Title: Danio rerio Leucine-rich repeat-containing protein 1 (lrrc1)

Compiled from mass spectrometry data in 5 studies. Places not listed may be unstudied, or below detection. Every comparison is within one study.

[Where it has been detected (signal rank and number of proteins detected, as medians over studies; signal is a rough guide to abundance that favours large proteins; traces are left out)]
* larval trunk: no. 260 of 6800 (1 study)
* PAC2 cells: no. 1500 of 6400 (1 study)
* sperm: no. 2700 of 4700 (1 study)
* larva: no. 3400 of 6000 (1 study)
* atrium: no. 3300 of 5300 (1 study)